# Probable inactive receptor kinase At2g26730 (At2g26730), Arabidopsis thaliana

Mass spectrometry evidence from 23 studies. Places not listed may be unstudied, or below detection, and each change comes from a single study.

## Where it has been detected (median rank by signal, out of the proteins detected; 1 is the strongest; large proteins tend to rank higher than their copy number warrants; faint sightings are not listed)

• root — no. 1700 of 5700 (6 studies, 580 to 2300)
• leaf epidermis (Arabidopsis thaliana with Fusarium graminearum) — no. 1400 of 3600 (1 study)
• leaf epidermis — no. 1500 of 3700 (1 study)
• whole plant — no. 2200 of 5600 (4 studies, 940 to 4100)
• leaf — no. 1800 of 3800 (2 studies, 1600 to 2000)
• shoot — no. 2500 of 6000 (3 studies, 2200 to 3000)
• seed — no. 3100 of 7800 (1 study)
• rosette — no. 2500 of 4600 (2 studies, 2500 to 2600)
• seedling — no. 3200 of 5400 (5 studies, 2400 to 3500)

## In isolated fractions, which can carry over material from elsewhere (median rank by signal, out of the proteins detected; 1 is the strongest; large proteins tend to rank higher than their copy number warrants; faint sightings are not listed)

• root, plasma membrane — no. 260 of 4800 (1 study)
• cultured cells, clathrin-coated vesicles — no. 460 of 3400 (1 study)

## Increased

• whole seedlings of Arabidopsis thaliana Col-0 grown 3 days in the dark; 72 h white light vs 0 h (etiolated): 1.9× (n=3)
• Arabidopsis thaliana Col-0 plants; nitrogen starvation vs control with nitrogen: 1.9× (n=4)

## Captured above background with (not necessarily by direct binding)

• streptavidin pull-downs from roots of Arabidopsis thaliana seedlings fed biotin; CASP1-TurboID vs cytosolic TurboID: 42× (n=3)